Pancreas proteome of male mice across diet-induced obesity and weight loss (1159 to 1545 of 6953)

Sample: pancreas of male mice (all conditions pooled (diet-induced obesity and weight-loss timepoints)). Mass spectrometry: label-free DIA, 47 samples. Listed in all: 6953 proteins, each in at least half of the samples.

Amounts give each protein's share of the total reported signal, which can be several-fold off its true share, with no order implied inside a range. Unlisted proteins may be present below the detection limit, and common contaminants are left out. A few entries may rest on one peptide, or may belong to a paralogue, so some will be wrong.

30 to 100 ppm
Aarsd1 [Q3THG9]; Acbd3 [Q8BMP6]; Acot11 [Q8VHQ9]; Actr1a [P61164]; Actr2 [P61161]; Acyp1 [P56376]; Adh5 [P28474]; Aga [Q64191]; Ahcyl1 [Q80SW1]; Ahsa1 [Q8BK64]; Ahsg [P29699]; Aldob [Q91Y97]; Anp32b [Q9EST5]; Anxa11 [P97384]; Ap1m2 [Q9WVP1]; Ap2a2 [P17427]; Ap3s1 [Q9DCR2]; Appl2 [Q8K3G9]; Aptx [Q7TQC5]; Arhgap1 [Q5FWK3]; Arl3 [Q9WUL7]; Arl6ip5 [Q8R5J9]; Arpc5l [Q9D898].
Arpp19 [P56212]; Asah1 [Q9WV54]; Atl2 [Q6PA06]; Atl3 [Q91YH5]; Atp6v1e1 [P50518]; Atp6v1h [Q8BVE3]; Bckdhb [Q6P3A8]; Bckdk [O55028]; Bdh2 [Q8JZV9]; Bet1 [O35623]; Bgn [P28653]; Blvra [Q9CY64]; Blvrb [Q923D2]; Bola1 [Q9D8S9]; Bola2 [Q8BGS2]; Btf3 [Q64152]; Bzw2 [Q91VK1]; Capn1 [O35350]; Capn2 [O08529]; Caprin1 [Q60865]; Cavin2 [Q63918]; Cbr4 [Q91VT4]; Cd2ap [Q9JLQ0].
Cd63 [P41731]; Cdc37 [Q61081]; Cdh1 [P09803]; Cept1 [Q8BGS7]; Ces1c [P23953]; Chchd2 [Q9D1L0]; Chga [P26339]; Clpp [O88696]; Clybl [Q8R4N0]; Cobll1 [Q3UMF0]; Col15a1 [O35206]; Col4a1 [P02463]; Comt [O88587]; Cops2 [P61202]; Cops3 [O88543]; Cops4 [O88544]; Cops8 [Q8VBV7]; Coq9 [Q8K1Z0]; Coro1c [Q9WUM4]; Cotl1 [Q9CQI6]; Cox6a1 [P43024]; Cox6b1 [P56391]; Cpne1 [Q8C166].
Cpne3 [Q8BT60]; Cpox [P36552]; Cpt2 [P52825]; Crip2 [Q9DCT8]; Cse1l [Q9ERK4]; Ctnnb1 [Q02248]; Ctsb [P10605]; Cyp20a1 [Q8BKE6]; Cyp3a13 [Q64464]; Cystm1 [Q8K353]; Dag1 [Q62165]; Dctn1 [O08788]; Dcxr [Q91X52]; Ddx39b [Q9Z1N5]; Ddx46 [Q569Z5]; Ddx6 [P54823]; Denr [Q9CQJ6]; Deptor [Q570Y9]; Derl3 [Q9D8K3]; Des [P31001]; Dhps [Q3TXU5]; Dhrs4 [Q99LB2]; Dhx15 [O35286].
Dhx9 [O70133]; Diaph1 [O08808]; Dlg1 [Q811D0]; Dnaja1 [P63037]; Dnaja2 [Q9QYJ0]; Dnm2 [P39054]; Dpep1 [P31428]; Drg2 [Q9QXB9]; Dync1li1 [Q8R1Q8]; Dynll2 [Q9D0M5]; Dynlrb1 [P62627]; Dynlt1 [P51807]; Echdc1 [Q9D9V3]; Eef1e1 [Q9D1M4]; Efl1 [Q8C0D5]; Ehd2 [Q8BH64]; Ehd4 [Q9EQP2]; Eif1 [P48024]; Eif2b1 [Q99LC8]; Eif4a3 [Q91VC3]; Elapor1 [A2AFS3]; Elmod2 [Q8BGF6]; Eloc [P83940].
Emc1 [Q8C7X2]; Emc2 [Q9CRD2]; Eno3 [P21550]; Fam114a1 [Q9D281]; Fam114a2 [Q8VE88]; Fam98a [Q3TJZ6]; Fbp2 [P70695]; Fdps [Q920E5]; Fgb [Q8K0E8]; Fis1 [Q9CQ92]; Fubp1 [Q91WJ8]; Galk2 [Q68FH4]; Galnt1 [O08912]; Galnt2 [Q6PB93]; Gar1 [Q9CY66]; Gc [P21614]; Gdi1 [P50396]; Glb1 [P23780]; Glrx [Q9QUH0]; Gmps [Q3THK7]; Gnas [P63094]; Gng12 [Q9DAS9]; Gng5 [Q80SZ7].
Gpr108 [Q91WD0]; Gps1 [Q99LD4]; Gpx1 [P11352]; Gpx3 [P46412]; Grpel1 [Q99LP6]; Gstk1 [Q9DCM2]; Gstt4 [Q9D4P7]; Gtpbp1 [O08582]; Hagh [Q99KB8]; Hdhd2 [Q3UGR5]; Hmgcs2 [P54869]; Hnmt [Q91VF2]; Hnrnpa0 [Q9CX86]; Hnrnpdl [Q9Z130]; Hnrnpf [Q9Z2X1]; Hnrnpul2 [Q00PI9]; Hp1bp3 [Q3TEA8]; Hprt1 [P00493]; Hsd17b8 [P50171]; Hspa13 [Q8BM72]; Hspa1b/Hspa1a [P17879]; Htra2 [Q9JIY5]; Iars2 [Q8BIJ6].
Idh3g [P70404]; Ighg2b [P01867]; Ighm [P01872]; Ilk [O55222]; Impa1 [O55023]; Inmt [P40936]; Ins1 [P01325]; Ipo5 [Q8BKC5]; Ipo7 [Q9EPL8]; Isoc1 [Q91V64]; Itgb1 [P09055]; Itpa [Q9D892]; Kif1b [Q60575]; Kif5b [Q61768]; Klc2 [O88448]; Kng1 [O08677]; Kpnb1 [P70168]; Lactb2 [Q99KR3]; Lama5 [Q61001]; Larp4 [Q8BWW4]; Lbr [Q3U9G9]; Ldah [Q8BVA5]; Ldhb [P16125].
Letm1 [Q9Z2I0]; Lima1 [Q9ERG0]; Lmnb2 [P21619]; Lpcat3 [Q91V01]; Lpp [Q8BFW7]; Lrpprc [Q6PB66]; Lrrc47 [Q505F5]; Man1a1 [P45700]; Maob [Q8BW75]; Map2k2 [Q63932]; Mapk3 [Q63844]; Mapre1 [Q61166]; Me1 [P06801]; Mecp2 [Q9Z2D6]; Mesd [Q9ERE7]; Metap1 [Q8BP48]; Mettl22 [Q8R1C6]; Mgat2 [Q921V5]; Mia3 [Q8BI84]; Mov10 [P23249]; Mpi [Q924M7]; Mrpl12 [Q9DB15]; Msra [Q9D6Y7].
Mtap [Q9CQ65]; Mtatp8 [P03930]; Mtch2 [Q791V5]; Mtco1 [P00397]; Mthfd2 [P18155]; Mtpn [P62774]; Mtx1 [P47802]; Mvp [Q9EQK5]; Mycbp [Q9EQS3]; Myg1 [Q9JK81]; Myo5b [P21271]; Napg [Q9CWZ7]; Nckap1 [P28660]; Ndufa1 [O35683]; Ndufa3 [Q9CQ91]; Ndufa6 [Q9CQZ5]; Ndufb2 [Q9CPU2]; Ndufb7 [Q9CR61]; Ndufb9 [Q9CQJ8]; Ndufs5 [Q99LY9]; Necap1 [Q9CR95]; Nherf1 [P70441]; Nktr [P30415].
Nmt1 [O70310]; Nolc1 [E9Q5C9]; Npepps [Q11011]; Nploc4 [P60670]; Nt5c3b [Q3UFY7]; Nucb1 [Q02819]; Nupr1 [Q9WTK0]; Oat [P29758]; Ogn [Q62000]; Os9 [Q8K2C7]; Osbp [Q3B7Z2]; Ostc [Q78XF5]; Ostf1 [Q62422]; Oxsr1 [Q6P9R2]; Ig alpha chain C region (P01878); Pafah1b2 [Q61206]; Paics [Q9DCL9]; Parp1 [P11103]; Parpbp [Q6IRT3]; Pdcd10 [Q8VE70]; Pdia5 [Q921X9]; Pdk2 [Q9JK42]; Pdlim5 [Q8CI51].
Pdxk [Q8K183]; Pecr [Q99MZ7]; Pepd [Q11136]; Pfn3 [Q9DAD6]; Pgp [Q8CHP8]; Phpt1 [Q9DAK9]; Pik3ap1 [Q9EQ32]; Pitpna [P53810]; Pitpnb [P53811]; Pitrm1 [Q8K411]; Plbd2 [Q3TCN2]; Plcb1 [Q9Z1B3]; Plec [Q9QXS1]; Plin3 [Q9DBG5]; Plp2 [Q9R1Q7]; Pm20d1 [Q8C165]; Polr1g [Q76KJ5]; Por [P37040]; Ppa2 [Q91VM9]; Ppid [Q9CR16]; Ppt1 [O88531]; Prkaca [P05132]; Prkar2a [P12367].
Prpf19 [Q99KP6]; Psmb3 [Q9R1P1]; Psmb7 [P70195]; Psmc4 [P54775]; Psmc6 [P62334]; Psmd2 [Q8VDM4]; Psmd5 [Q8BJY1]; Psmd8 [Q9CX56]; Psph [Q99LS3]; Ptbp3 [Q8BHD7]; Ptgr2 [Q8VDQ1]; Ptgr3 [Q8BGC4]; Ptrh2 [Q8R2Y8]; Purb [O35295]; Pygb [Q8CI94]; Qpctl [Q8BH73]; Rabac1 [Q9Z0S9]; Rac1 [P63001]; Rbbp7 [Q60973]; Rbbp9 [O88851]; Reep6 [Q9JM62]; Rexo2 [Q9D8S4]; Rhoa [Q9QUI0].
Rsl1d1 [Q8BVY0]; Rsu1 [Q01730]; Rtn4 [Q99P72]; Rusf1 [Q91W34]; S100a10 [P08207]; Samhd1 [Q60710]; Sarnp [Q9D1J3]; Sbds [P70122]; Scg2 [Q03517]; Scrn2 [Q8VCA8]; Scyl1 [Q9EQC5]; Sdhd [Q9CXV1]; Sdr39u1 [Q5M8N4]; Sec13 [Q9D1M0]; Sec23a [Q01405]; Selenof [Q9ERR7]; Selenot [P62342]; Sephs2 [P97364]; Sepsecs [Q6P6M7]; Septin11 [Q8C1B7]; Septin6 [Q9R1T4]; Septin7 [O55131]; Serpina1b [P22599].
Serpina1d [Q00897]; Serpina3k [P07759]; Sf3b6 [P59708]; Sh3gl3 [Q62421]; Skp1 [Q9WTX5]; Slc25a25 [A2ASZ8]; Slc31a1 [Q8K211]; Slc7a1 [Q09143]; Smg1 [Q8BKX6]; Smim1 [P0C8K7]; Snrnp200 [Q6P4T2]; Snrnp70 [Q62376]; Snrpa1 [P57784]; Snrpe [P62305]; Snrpg [P62309]; Snrpn [P63163]; Snx1 [Q9WV80]; Snx2 [Q9CWK8]; Snx3 [O70492]; Sorbs1 [Q62417]; Sorbs2 [Q3UTJ2]; Srsf6 [Q3TWW8]; Stoml2 [Q99JB2].
Stx18 [Q8VDS8]; Sub1 [P11031]; Sult1c2 [Q9D939]; Syvn1 [Q9DBY1]; Tagln3 [Q9R1Q8]; Tbc1d24 [Q3UUG6]; Tbca [P48428]; Thrap3 [Q569Z6]; Tial1 [P70318]; Timm13 [P62075]; Timm23 [Q9WTQ8]; Timm8a1 [Q9WVA2]; Tln1 [P26039]; Tmco1 [Q921L3]; Tmed3 [Q78IS1]; Tmed5 [Q9CXE7]; Tmed9 [Q99KF1]; Tmem254 [P0DN89]; Tmem33 [Q9CR67]; Tnpo1 [Q8BFY9]; Tom1l1 [Q923U0]; Tomm22 [Q9CPQ3]; Tpm2 [P58774].
Tpp1 [O89023]; Tsn [Q62348]; Tuba3a [P05214]; Uba6 [Q8C7R4]; Ube2i [P63280]; Ube2m [P61082]; Ubfd1 [Q78JW9]; Ubqln1 [Q8R317]; Ubxn2b [Q0KL01]; Ufd1 [P70362]; Ugp2 [Q91ZJ5]; Upf1 [Q9EPU0]; Usp10 [P52479]; Usp14 [Q9JMA1]; Vma21 [Q78T54]; Vps25 [Q9CQ80]; Vwa8 [Q8CC88]; Wdsub1 [Q9D0I6]; Zc3h15 [Q3TIV5].